**MBIP (Uncharacterized protein) in Gallus gallus**

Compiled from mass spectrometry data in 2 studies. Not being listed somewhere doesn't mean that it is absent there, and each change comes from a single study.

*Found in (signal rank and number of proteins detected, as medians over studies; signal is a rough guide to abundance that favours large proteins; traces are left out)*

- DT40 cells	no. 4000 of 6100 (1 study)

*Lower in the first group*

- day 15 vs day 1 of chondrogenic culture [chondrogenic micromass cultures from chicken embryonic limb bud chondroprogenitor cells]: quantified only in Day 1 (n=3)
- day 6 vs day 1 of chondrogenic culture [chondrogenic micromass cultures from chicken embryonic limb bud chondroprogenitor cells]: quantified only in Day 1 (n=3)